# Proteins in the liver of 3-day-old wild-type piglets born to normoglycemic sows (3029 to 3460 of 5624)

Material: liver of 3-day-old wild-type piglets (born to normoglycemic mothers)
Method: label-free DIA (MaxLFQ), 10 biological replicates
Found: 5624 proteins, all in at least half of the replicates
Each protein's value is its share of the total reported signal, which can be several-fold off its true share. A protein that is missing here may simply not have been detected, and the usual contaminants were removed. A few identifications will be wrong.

Mitochondrial ribosomal protein L27 (MRPL27): 30 ppm; Nucleoporin 62 (NUP62): 30 ppm; Mammalian ependymin-related protein 1 (EPDR1): 30 ppm; Uridine phosphorylase (UPP1): 30 ppm; SIK family kinase 3 (SIK3): 30 ppm; Receptor protein-tyrosine kinase (EGFR): 30 ppm; Importin subunit alpha (KPNA1): 30 ppm; Lys-63-specific deubiquitinase (BRCC3): 30 ppm; Drebrin 1 (DBN1): 30 ppm; Pleckstrin homology and FYVE domain containing 1 (PLEKHF1): 29 ppm; WD repeat domain 26 (WDR26): 29 ppm; 39S ribosomal protein L50, mitochondrial (MRPL50): 29 ppm; Prenylated Rab acceptor protein 1 (RABAC1): 29 ppm.
Mitochondrial ribosomal protein L58 (MRPL58): 29 ppm; Cell division cycle 34, ubiqiutin conjugating enzyme (CDC34): 29 ppm; Septin (SEPTIN10): 29 ppm; Nitric oxide synthase 3 (NOS3): 29 ppm; Ribosome biogenesis regulatory protein (RRS1): 29 ppm; Seryl-tRNA synthetase (SARS2): 29 ppm; Serine/threonine-protein kinase (PRKD2): 29 ppm; Splicing factor 45 (RBM17): 29 ppm; DEAD-box helicase 51 (DDX51): 29 ppm; Glyoxylate reductase 1 homolog (GLYR1): 29 ppm; Rho-associated protein kinase (ROCK1): 29 ppm; Uncharacterized protein (ABCA8): 29 ppm; CCR4-NOT transcription complex subunit 2 (CNOT2): 29 ppm.
Collagen type X alpha 1 chain (COL10A1): 29 ppm; Replication factor C subunit 5 (RFC5): 29 ppm; Nucleolar autoantigen 36 (ZNF330): 29 ppm; Protein-histidine N-methyltransferase (SETD3): 29 ppm; Transformer 2 alpha homolog (TRA2A): 29 ppm; RNA-binding motif protein 47 (RBM47): 29 ppm; Nuclear casein kinase and cyclin dependent kinase substrate 1 (NUCKS1): 29 ppm; Required for meiotic nuclear division 1 homolog (RMND1): 29 ppm; Transmembrane and ubiquitin like domain containing 1 (TMUB1): 29 ppm; Calcineurin-like phosphoesterase domain-containing protein 1 (CPPED1): 29 ppm; Peptidylprolyl isomerase G (PPIG): 29 ppm; PDZ and LIM domain 7 (PDLIM7): 29 ppm; Phosphoglucomutase 5 (PGM5): 29 ppm.
Adiponectin, C1Q and collagen domain containing (ADIPOQ): 29 ppm; Equilibrative nucleoside transporter 1 isoform X3 (SLC29A1): 29 ppm; Transforming growth factor beta-1-induced transcript 1 protein (TGFB1I1): 29 ppm; Proteasome 26S subunit, non-ATPase 10 (PSMD10): 29 ppm; Lipopolysaccharide-binding protein (LBP): 29 ppm; GRB10 interacting GYF protein 2 (GIGYF2): 29 ppm; Death associated protein 3 (DAP3): 29 ppm; G protein subunit alpha 13 (GNA13): 29 ppm; Golgi reassembly stacking protein 1 (GORASP1): 29 ppm; IK cytokine (IK): 29 ppm; Charged multivesicular body protein 6 (CHMP6): 29 ppm; Ribosomal_L2_C domain-containing protein (MRPL2): 29 ppm; Peroxisomal assembly protein PEX3 (PEX3): 29 ppm.
Coiled-coil domain containing 6 (CCDC6): 29 ppm; UBR-type domain-containing protein (UBR7): 29 ppm; DNA-directed RNA polymerase subunit beta (POLR2B): 28 ppm; 39S ribosomal protein L38, mitochondrial (MRPL38): 28 ppm; Mitochondrial ribosomal protein L39 (MRPL39): 28 ppm; Mitogen-activated protein kinase kinase 3 (MAP2K3): 28 ppm; Serine palmitoyltransferase long chain base subunit 1 (SPTLC1): 28 ppm; Non-specific protein-tyrosine kinase (PTK2): 28 ppm; Dephospho-CoA kinase domain containing (DCAKD): 28 ppm; UTP3 small subunit processome component (UTP3): 28 ppm; TIP120 domain-containing protein (CAND2): 28 ppm; SPG7 matrix AAA peptidase subunit, paraplegin (SPG7): 28 ppm; SNARE-associated protein Snapin (SNAPIN): 28 ppm.
Tumor necrosis factor receptor type 1-associated DEATH domain protein (TRADD): 28 ppm; 39S ribosomal protein L15, mitochondrial (MRPL15): 28 ppm; Nucleoporin 153 (NUP153): 28 ppm; Ubiquitinyl hydrolase 1 (ATXN3L): 28 ppm; E3 ubiquitin-protein ligase RNF170 (RNF170): 28 ppm; Cytochrome P450 3A (CYP3A22): 28 ppm, found in 9 of 10; Nuclear cap-binding protein subunit 2 (NCBP2): 28 ppm; Solute carrier family 25 member 24 (SLC25A24): 28 ppm; NADH:ubiquinone oxidoreductase complex assembly factor 3 (NDUFAF3): 28 ppm; Casein kinase I isoform alpha (CSNK1A1): 28 ppm; Uncharacterized protein (CCDC12): 28 ppm; Peptidase M60 domain-containing protein (TCAF1): 28 ppm; 5'-nucleotidase domain containing 2 (NT5DC2): 28 ppm.
Neural Wiskott-Aldrich syndrome protein (WASL): 28 ppm; Zn regulated GTPase metalloprotein activator 1 (CBWD1): 28 ppm; Myosin regulatory light polypeptide 9 (MYL9): 28 ppm; Glycosylphosphatidylinositol anchor attachment 1 (GPAA1): 28 ppm; SHC-transforming protein 1 (SHC1): 28 ppm; Ubiquinol-cytochrome c reductase complex assembly factor 1 (UQCC1): 28 ppm; Peptidyl-prolyl cis-trans isomerase (PPIL3): 28 ppm; Cyclin-dependent kinase 5 (CDK5): 28 ppm; Uncharacterized protein (FNTA): 28 ppm; Calcium voltage-gated channel auxiliary subunit alpha2delta 1 (CACNA2D1): 28 ppm; Ribosomal RNA processing 9, U3 small nucleolar RNA binding protein (RRP9): 28 ppm; Cysteine-rich and transmembrane domain-containing protein 1 (CYSTM1): 28 ppm; Exocyst complex component 3 (EXOC3): 28 ppm.
Pre-mRNA-splicing factor 38A (PRPF38A): 28 ppm; Eukaryotic translation elongation factor 1 epsilon-1 isoform 1 (EEF1E1): 28 ppm; Pleckstrin (PLEK): 28 ppm; Zinc-hook domain-containing protein (RAD50): 28 ppm; FAST kinase domain-containing protein 4 (TBRG4): 28 ppm; Laminin subunit beta-2 (LAMB2): 28 ppm; Pre-B-cell leukemia transcription factor-interacting protein 1 isoform 1 (PBXIP1): 28 ppm; Centrosomal protein 192 (CEP192): 28 ppm; dTMP kinase (DTYMK): 28 ppm; Cysteinyl-tRNA synthetase (CARS2): 28 ppm; Glutamate rich WD repeat containing 1 (GRWD1): 28 ppm; Interferon regulatory factor 3 (IRF3): 28 ppm; Pre-mRNA processing factor 3 (PRPF3): 28 ppm.
Negative regulator of ubiquitin like proteins 1 (NUB1): 28 ppm; N(4)-(Beta-N-acetylglucosaminyl)-L-asparaginase (AGA): 28 ppm; TBC1 domain family member 17 (TBC1D17): 28 ppm; Exocyst complex component 7 (EXOC7): 28 ppm; TRAF-type zinc finger domain containing 1 (TRAFD1): 28 ppm; DnaJ homolog subfamily C member 25 (DNAJC25): 28 ppm; Actin-related protein 10 (ACTR10): 28 ppm; Tryptophan 2,3-dioxygenase (TDO2): 28 ppm; Vacuolar protein sorting-associated protein 18 homolog (VPS18): 28 ppm; SWIB/MDM2 domain-containing protein (SMARCD2): 28 ppm; RNA helicase (DDX18): 28 ppm; Transcription elongation factor A3 (TCEA3): 27 ppm; Leucine zipper protein 1 (LUZP1): 27 ppm.
Spectrin repeat containing nuclear envelope protein 2 (SYNE2): 27 ppm; Nerve growth factor receptor (NGFR): 27 ppm; Galactosylgalactosylxylosylprotein 3-beta-glucuronosyltransferase (B3GAT3): 27 ppm; Ethanolamine kinase 2 (ETNK2): 27 ppm; Transcription and mRNA export factor ENY2 (ENY2): 27 ppm; Uncharacterized protein (LOC100513982): 27 ppm; BMP2 inducible kinase (BMP2K): 27 ppm; 39S ribosomal protein L22, mitochondrial (MRPL22): 27 ppm; Ribosomal L1 domain containing 1 (RSL1D1): 27 ppm; GATA zinc finger domain containing 2B (GATAD2B): 27 ppm; BRO1 domain- and CAAX motif-containing protein (BROX): 27 ppm; Glutaminyl-peptide cyclotransferase (QPCTL): 27 ppm; Palmitoyl-protein hydrolase 1 (PPT1): 27 ppm.
Protein MON2 homolog (MON2): 27 ppm; Tenascin (TNC): 27 ppm; Enhancer of mRNA-decapping protein 3 (EDC3): 27 ppm; Coiled-coil domain-containing protein 53 (WASHC3): 27 ppm; LETM1 domain containing 1 (LETMD1): 27 ppm; Cytidine/uridine monophosphate kinase 2 (CMPK2): 27 ppm; Arrestin beta 2 (ARRB2): 27 ppm; Platelet-activating factor acetylhydrolase (PAFAH2): 27 ppm; Complement component C7 (C7): 27 ppm; HBS1-like protein (HBS1L): 27 ppm; SWI/SNF related, matrix associated, actin dependent regulator of chromatin, subfamily a, member 5 (SMARCA5): 27 ppm; Uncharacterized protein (FBXO44): 27 ppm; Uncharacterized protein (PPP1R2): 27 ppm.
Adenylyltransferase and sulfurtransferase MOCS3 (MOCS3): 27 ppm; 28S ribosomal protein S31, mitochondrial (MRPS31): 27 ppm; Tyrosine-protein phosphatase non-receptor type (PTPN2): 27 ppm; Syndecan binding protein (SDCBP): 27 ppm; NPC intracellular cholesterol transporter 1 (NPC1): 27 ppm; Terminal nucleotidyltransferase 5A (TENT5A): 27 ppm; Protein disulfide-isomerase (CRELD1): 27 ppm; Lymphatic vessel endothelial hyaluronan receptor 1 (LYVE1): 27 ppm; BAG family molecular chaperone regulator 1 (BAG1): 27 ppm; Eukaryotic translation initiation factor 1A domain-containing protein (EIF1AD): 27 ppm; Zinc finger C3HC-type containing 1 (ZC3HC1): 27 ppm; SERPIN domain-containing protein (SERPINB10): 27 ppm; Basic leucine zipper and W2 domains 2 (BZW2): 27 ppm.
Protein YIPF (YIPF4): 27 ppm; Kinesin light chain (KLC1): 27 ppm; Uncharacterized protein (DST): 27 ppm; WD repeat-containing protein 18 (WDR18): 27 ppm; Mitochondrial ribosomal protein L41 (MRPL41): 27 ppm; Histone deacetylase 10 (HDAC10): 27 ppm; Interferon regulatory factor 9 (IRF9): 27 ppm; Notchless protein homolog 1 (NLE1): 27 ppm; Tensin 2 (TNS2): 27 ppm; Interacts with SUPT6H, CTD assembly factor 1 (IWS1): 27 ppm; Nuclear receptor binding protein 1 (NRBP1): 27 ppm; G protein subunit beta 4 (GNB4): 27 ppm; Inhibitor of Bruton tyrosine kinase (IBTK): 27 ppm.
ATP synthase subunit s, mitochondrial (DMAC2L): 27 ppm; mRNA cap guanine-N7 methyltransferase (RNMT): 27 ppm; GDP-fucose protein O-fucosyltransferase 1 (POFUT1): 27 ppm; Nucleoporin 214 (NUP214): 27 ppm; ADP ribosylation factor GTPase activating protein 1 (ARFGAP1): 27 ppm; Ubiquitin specific peptidase 47 (USP47): 27 ppm; RNA polymerase II subunit A C-terminal domain phosphatase SSU72 (SSU72): 27 ppm; Eukaryotic translation initiation factor 2D (EIF2D): 27 ppm; Spliceosome-associated protein CWC15 homolog (CWC15): 27 ppm; Dynactin subunit 5 (DCTN5): 27 ppm; 60S ribosomal protein L32 (STXBP6): 27 ppm; Peptidylprolyl isomerase domain and WD repeat-containing 1 (PPWD1): 27 ppm; Enolase-phosphatase E1 (ENOPH1): 26 ppm.
TRUD domain-containing protein (PUS7): 26 ppm; Hepatocyte nuclear factor 4 alpha (HNF4A): 26 ppm; Uncharacterized protein (MRPL42): 26 ppm; Matrix Gla protein (MGP): 26 ppm; Protein CUSTOS (C14H12orf43): 26 ppm; Vesicle transport through interaction with t-SNAREs 1B (VTI1B): 26 ppm; THO complex subunit 2 (THOC2): 26 ppm; Guanine nucleotide-binding protein subunit gamma (GNG10): 26 ppm; Thioredoxin-like protein (TXNL4A): 26 ppm; Mitochondrial ribosomal protein L45 (MRPL45): 26 ppm; Queuine tRNA-ribosyltransferase catalytic subunit 1 (QTRT1): 26 ppm; EBNA1 binding protein 2 (EBNA1BP2): 26 ppm; Spectrin alpha, erythrocytic 1 (SPTA1): 26 ppm.
ATPase inhibitor, mitochondrial (ATP5IF1): 26 ppm; Uncharacterized protein (MAP3K20): 26 ppm; Arf-GAP domain and FG repeat-containing protein 2 isoform X1 (AGFG2): 26 ppm; EMAP like 3 (EML3): 26 ppm; Alanine aminotransferase 2 isoform 1 (GPT2): 26 ppm; Cadherin-5 (CDH5): 26 ppm; CCHC-type zinc finger nucleic acid binding protein (CNBP): 26 ppm; MFS domain-containing protein (SPNS1): 26 ppm; RTF1 homolog, Paf1/RNA polymerase II complex component (RTF1): 26 ppm; Glutamyl-tRNA synthetase (EARS2): 26 ppm; Protein cereblon (CRBN): 26 ppm; Down syndrome critical region protein 3 isoform 1 (VPS26C): 26 ppm; Component of oligomeric Golgi complex 4 (COG4): 26 ppm.
6-phosphofructo-2-kinase (PFKFB1): 26 ppm; Grancalcin (GCA): 26 ppm; Non-specific serine/threonine protein kinase (STK4): 26 ppm; Anthrax toxin receptor (ANTXR2): 26 ppm; THO complex 1 (THOC1): 26 ppm; Protein BUD31 homolog (BUD31): 26 ppm; Tetraspanin-13 (TSPAN13): 26 ppm; PPM-type phosphatase domain-containing protein (TAB1): 26 ppm; GRIP and coiled-coil domain containing 2 (GCC2): 26 ppm; Mitochondrial ribosomal protein L4 (MRPL4): 26 ppm; Sphingosine-1-phosphate phosphatase 1 (SGPP1): 26 ppm; Agrin (AGRN): 26 ppm; Phytanoyl-CoA 2-hydroxylase interacting protein like (PHYHIPL): 26 ppm.
Sperm associated antigen 9 (SPAG9): 26 ppm; FMRP translational regulator 1 (FMR1): 26 ppm; RNA binding motif single stranded interacting protein 1 (RBMS1): 26 ppm; E3 ubiquitin protein ligase (RNF40): 26 ppm; Clat_adaptor_s domain-containing protein (AP3S1): 26 ppm; Queuine tRNA-ribosyltransferase accessory subunit 2 (QTRT2): 26 ppm; HID1 domain containing (HID1): 26 ppm; TBC1 domain family member 10B (TBC1D10B): 26 ppm; Fas associated factor 1 (FAF1): 26 ppm; Tyrosine-protein phosphatase non-receptor type 12 (PTPN12): 26 ppm; Raftlin, lipid raft linker 1 (RFTN1): 26 ppm; Ankyrin repeat and LEM domain containing 2 (ANKLE2): 26 ppm; PID domain-containing protein (NOS1AP): 26 ppm.
Lipocalin 2 (LCN2): 26 ppm; Protein MAK16 homolog (MAK16): 26 ppm; Ribosomal RNA-processing protein 4 (EXOSC2): 26 ppm; NAD(+) hydrolase SARM1 (SARM1): 26 ppm; Guided entry of tail-anchored proteins factor 4 (GET4): 26 ppm; MIP18 family protein FAM96A isoform a (CIAO2A): 26 ppm; Armadillo repeat-containing protein 8 (ARMC8): 26 ppm; PH domain-containing protein (TRIOBP): 26 ppm; Constitutive coactivator of peroxisome proliferator-activated receptor gamma isoform a (FAM120B): 26 ppm; Vascular cell adhesion molecule 1 (VCAM1): 26 ppm; Poly(A) binding protein interacting protein 2 (PAIP2): 26 ppm; Solute carrier family 39 member 5 (SLC39A5): 26 ppm; Protein kinase domain-containing protein (CDK11B): 26 ppm.
Coiled-coil-helix-coiled-coil-helix domain containing 7 (CHCHD7): 26 ppm; CULLIN_2 domain-containing protein (CUL4B): 26 ppm; Desmoglein 2 (DSG2): 26 ppm; Thioredoxin domain-containing protein 14 (TMX2): 26 ppm; Nuclear pore complex protein Nup85 (NUP85): 26 ppm; Syntrophin beta 2 (SNTB2): 26 ppm; Ras interacting protein 1 (RASIP1): 26 ppm; ER membrane protein complex subunit 4 (EMC4): 26 ppm; Protein HGH1 homolog (HGH1): 26 ppm; Unc-13 homolog D (UNC13D): 26 ppm; O-acetyl-ADP-ribose deacetylase 1 (OARD1): 25 ppm; Nuclear receptor binding factor 2 (NRBF2): 25 ppm; L-serine-phosphatidylethanolamine phosphatidyltransferase (PTDSS2): 25 ppm.
Serine/threonine-protein kinase RIO3 (RIOK3): 25 ppm; EMG1 N1-specific pseudouridine methyltransferase (EMG1): 25 ppm; 5-methyltetrahydrofolate-homocysteine methyltransferase reductase (MTRR): 25 ppm; Endogenous retrovirus group V member 2 Env polyprotein (LOC100624077): 25 ppm, found in 8 of 10; Serpin B8 isoform a (SERPINB8): 25 ppm; Heparosan-N-sulfate-glucuronate 5-epimerase (GLCE): 25 ppm; 39S ribosomal protein L59, mitochondrial (GADD45GIP1): 25 ppm; Rho GTPase activating protein 18 (ARHGAP18): 25 ppm; Caspase-4 (LOC100522887): 25 ppm; Collagen type II alpha 1 chain (COL2A1): 25 ppm; E3 ubiquitin-protein ligase TRIP12 (TRIP12): 25 ppm; Dynactin subunit 4 (DCTN4): 25 ppm; SWI/SNF related, matrix associated, actin dependent regulator of chromatin subfamily c member 1 (SMARCC1): 25 ppm.
Nucleoporin 205 (NUP205): 25 ppm; Telomeric repeat-binding factor 2-interacting protein 1 (TERF2IP): 25 ppm; Striatin-interacting protein 1 (STRIP1): 25 ppm; Microtubule associated protein 1S (MAP1S): 25 ppm; Chromosome 16 C5orf51 homolog (C16H5orf51): 25 ppm; BAF chromatin remodeling complex subunit BCL7C (BCL7C): 25 ppm; Small acidic protein (C2H11orf58): 25 ppm; Component of oligomeric Golgi complex 7 (COG7): 25 ppm; Exocyst complex component Sec8 (EXOC4): 25 ppm; Matrix AAA peptidase interacting protein 1 (MAIP1): 25 ppm; Choline kinase alpha (CHKA): 25 ppm; Myeloid differentiation primary response protein MyD88 (MYD88): 25 ppm; Solute carrier family 30 member 7 (SLC30A7): 25 ppm.
Fibrinogen like 1 (FGL1): 25 ppm; Tyrosine-protein kinase (YES1): 25 ppm; Rhotekin (RTKN): 25 ppm; Acyl-CoA thioesterase 9 (ACOT9): 25 ppm; Cleavage and polyadenylation specificity factor subunit 2 (CPSF2): 25 ppm; 39S ribosomal protein S30, mitochondrial (MRPS30): 25 ppm; Cleavage and polyadenylation specific factor 3 (CPSF3): 25 ppm; Tyrosine-protein kinase (JAK1): 25 ppm; Chromosome 2 C11orf68 homolog (C2H11orf68): 25 ppm; Cell death inducing DFFA like effector b (CIDEB): 25 ppm; Uracil phosphoribosyltransferase homolog (UPRT): 25 ppm; ATP binding cassette subfamily A member 1 (ABCA1): 25 ppm; Single Ig and TIR domain containing (SIGIRR): 25 ppm.
Deoxyhypusine hydroxylase (DOHH): 25 ppm; Kinesin family member 1B (KIF1B): 25 ppm; Dol-P-Man:Man(5)GlcNAc(2)-PP-Dol alpha-1,3-mannosyltransferase (ALG3): 25 ppm; Kelch domain containing 8B (KLHDC8B): 25 ppm; RAB35, member RAS oncogene family (RAB35): 25 ppm; Mitochondrial ribosomal protein S5 (MRPS5): 25 ppm; Serine/threonine-protein kinase WNK1 (WNK1): 25 ppm; Fibromodulin (FMOD): 25 ppm; Diphthine methyl ester synthase (DPH5): 25 ppm; Vitamin-K-epoxide reductase (warfarin-sensitive) (VKORC1L1): 25 ppm; J domain-containing protein (DNAJB2): 25 ppm; Protoporphyrinogen oxidase (PPOX): 25 ppm; AT-rich interaction domain 1A (ARID1A): 25 ppm.
NADP-retinol dehydrogenase (RDH10): 25 ppm; Replication factor C subunit 4 (RFC4): 25 ppm; Zinc fingers and homeoboxes 3 (ZHX3): 25 ppm; Ornithine--oxo-acid aminotransferase (OAT): 25 ppm; Syntaxin 5 (STX5): 25 ppm; Mitochondrial ribosomal protein L57 (MRPL57): 25 ppm; Macrophage-capping protein (CAPG): 25 ppm; LLGL scribble cell polarity complex component 1 (LLGL1): 25 ppm, found in 9 of 10; Regulator of microtubule dynamics 3 (RMDN3): 25 ppm; Divergent protein kinase domain 2A (DIPK2A): 25 ppm; Chromosome 9 C1orf116 homolog (C9H1orf116): 25 ppm; Solute carrier family 7 member 7 (SLC7A7): 25 ppm; VLIG-type G domain-containing protein (LOC110255360): 25 ppm.
Ubiquitin-related modifier 1 (URM1): 25 ppm; tRNA nucleotidyl transferase 1 (TRNT1): 25 ppm; ITPR interacting domain containing 2 (ITPRID2): 25 ppm; Coilin (COIL): 25 ppm; Zinc finger CCCH domain-containing protein 11A isoform X1 (ZC3H11A): 25 ppm; Cyclooxygenase-1 (PTGS1): 24 ppm; COMM domain-containing protein 5 (COMMD5): 24 ppm; RAB12, member RAS oncogene family (RAB12): 24 ppm; Rabaptin, RAB GTPase binding effector protein 1 (RABEP1): 24 ppm; BRCA2 and CDKN1A-interacting protein (BCCIP): 24 ppm; DNA polymerase delta interacting protein 3 (POLDIP3): 24 ppm; tRNA(His) guanylyltransferase (THG1L): 24 ppm; Uridine-cytidine kinase (ZNF512B): 24 ppm.
Syndecan (SDC2): 24 ppm; von Willebrand factor (VWF): 24 ppm; Proteasome assembly chaperone 1 (BRWD1): 24 ppm; Uncharacterized protein (ABCB1): 24 ppm; Clat_adaptor_s domain-containing protein (AP3S2): 24 ppm; NECAP endocytosis associated 1 (NECAP1): 24 ppm; 39S ribosomal protein L46, mitochondrial (MRPL46): 24 ppm; Gamma-synuclein (SNCG): 24 ppm; PDZ and LIM domain 2 (PDLIM2): 24 ppm; Calponin-1 (CNN1): 24 ppm; Calcium/calmodulin-dependent protein kinase (CAMK2G): 24 ppm; Golgi SNAP receptor complex member 1 (GOSR1): 24 ppm; RAS p21 protein activator 1 (RASA1): 24 ppm.
Dedicator of cytokinesis 1 (DOCK1): 24 ppm; PNKD metallo-beta-lactamase domain containing (PNKD): 24 ppm; Hydroxy-delta-5-steroid dehydrogenase, 3 beta- and steroid delta-isomerase 7 (HSD3B7): 24 ppm; COMM domain containing 8 (COMMD8): 24 ppm; Uncharacterized protein (HABP2): 24 ppm; Chloride channel protein (CLCN7): 24 ppm; RING-type E3 ubiquitin transferase (ZNF598): 24 ppm; Protein VAC14 homolog (VAC14): 24 ppm; cAMP-regulated phosphoprotein 19 (ARPP19): 24 ppm; Hydroxymethylbilane hydrolyase [cyclizing] (UROS): 24 ppm; OTU deubiquitinase with linear linkage specificity (OTULIN): 24 ppm; Uncharacterized protein (CEACAM1): 24 ppm; Uncharacterized protein (TNXB): 24 ppm.
ATP binding cassette subfamily D member 1 (ABCD1): 24 ppm; Mitochondrial calcium uptake 1 (MICU1): 24 ppm; Solute carrier family 12 member 4 (SLC12A4): 24 ppm; F-spondin (SPON1): 24 ppm; THO complex 5 (THOC5): 24 ppm; Switching B cell complex subunit SWAP70 (SWAP70): 24 ppm; Charged multivesicular body protein 2B (CHMP2B): 24 ppm; Mothers against decapentaplegic homolog (SMAD2): 24 ppm; 1-acylglycerol-3-phosphate O-acyltransferase ABHD5 (ABHD5): 24 ppm; DNA polymerase delta subunit 2 (POLD2): 24 ppm; Coiled-coil domain containing 50 (CCDC50): 24 ppm; Exocyst complex component 1 (EXOC1): 24 ppm; Transmembrane p24 trafficking protein 3 (TMED3): 24 ppm.
Histone deacetylase (HDAC4): 24 ppm; Nestin (NES): 24 ppm; Nuclear receptor coactivator 5 (NCOA5): 24 ppm; Ribosomal RNA-processing protein 40 (EXOSC3): 24 ppm; Biogenesis of lysosome-related organelles complex 1 subunit 5 (BLOC1S5): 24 ppm, found in 8 of 10; Ribosome biogenesis protein WDR12 (WDR12): 24 ppm; Intraflagellar transport 27 (IFT27): 24 ppm; Bet1 golgi vesicular membrane trafficking protein (BET1): 24 ppm; Prostaglandin F2 receptor inhibitor (PTGFRN): 24 ppm; [Tau protein] kinase (GSK3A): 24 ppm; DNA polymerase (POLB): 24 ppm; Diaphanous related formin 2 (DIAPH2): 24 ppm; Uncharacterized protein (HMGA1): 24 ppm.
Ribosomal protein S6 kinase (RPS6KA1): 24 ppm; Pleckstrin homology like domain family B member 1 (PHLDB1): 24 ppm; Complex I intermediate-associated protein 30, mitochondrial (NDUFAF1): 24 ppm; Uncharacterized protein (AGO1): 24 ppm; BRICK1 subunit of SCAR/WAVE actin nucleating complex (BRK1): 24 ppm; DLG associated protein 4 (DLGAP4): 24 ppm; Selenoprotein T (SELENOT): 24 ppm; Uncharacterized protein (SHROOM2): 24 ppm; Tubulin-folding cofactor E (TBCE): 24 ppm; Protein tweety homolog (TTYH2): 24 ppm; Nucleolar GTP-binding protein 1 (GTPBP4): 24 ppm; RAB8B, member RAS oncogene family (RAB8B): 24 ppm; Host cell factor C2 (HCFC2): 24 ppm.
Pre-mRNA-splicing factor RBM22 (RBM22): 24 ppm; TMEM9 domain family member B (TMEM9B): 24 ppm; Golgi associated PDZ and coiled-coil motif containing (GOPC): 24 ppm; Female-lethal(2)D homolog (WTAP): 24 ppm; Coiled-coil and C2 domain containing 1B (CC2D1B): 24 ppm; Replication factor C subunit 3 (RFC3): 23 ppm; Serine/threonine kinase 25 (STK25): 23 ppm; Nucleolar protein 10 (NOP10): 23 ppm; Ly1 antibody reactive (LYAR): 23 ppm; Histone deacetylase 1 (HDAC1): 23 ppm; Adenosylhomocysteinase like 1 (AHCYL1): 23 ppm; Zinc finger protein 428 (ZNF428): 23 ppm; Musashi RNA binding protein 2 (MSI2): 23 ppm.
C2 calcium dependent domain containing 5 (C2CD5): 23 ppm; Phosphatidylinositol-3,5-bisphosphate 3-phosphatase (MTMR1): 23 ppm; Acyl-CoA thioesterase 12 (ACOT12): 23 ppm; Insulin like growth factor binding protein 7 (IGFBP7): 23 ppm; Histone deacetylase 2 (HDAC2): 23 ppm; Ubiquitin-conjugating enzyme E2 J1 (UBE2J1): 23 ppm; Uncharacterized protein (TMEM245): 23 ppm; Rap1 GTPase-GDP dissociation stimulator 1 (RAP1GDS1): 23 ppm; Nuclear factor 1 C-type (NFIC): 23 ppm; Riboflavin kinase (RFK): 23 ppm; Protein FAM45A isoform X2 (DENND10): 23 ppm; Ubiquitin-associated domain-containing protein 2 isoform X1 (UBAC2): 23 ppm; Short chain dehydrogenase/reductase family 39U member 1 (SDR39U1): 23 ppm.
Chromosome 2 C19orf25 homolog (C2H19orf25): 23 ppm; CDGSH iron sulfur domain 3 (CISD3): 23 ppm; Glycylpeptide N-tetradecanoyltransferase (NMT2): 23 ppm.